Chromobox 8 (CBX8), Chlorocebus sabaeus

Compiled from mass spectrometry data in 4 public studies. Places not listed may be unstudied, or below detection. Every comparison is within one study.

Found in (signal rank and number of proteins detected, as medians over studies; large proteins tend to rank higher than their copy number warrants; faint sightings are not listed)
Vero E6 cells [#2700 of 5100 (2 studies, 2600 to 2700)]
Vero E6 cells (Chlorocebus sabaeus with Severe acute respiratory syndrome coronavirus 2) [#2500 of 4400 (3 studies, 2100 to 2900)]
COS-7 cells [#4800 of 7900 (1 study)]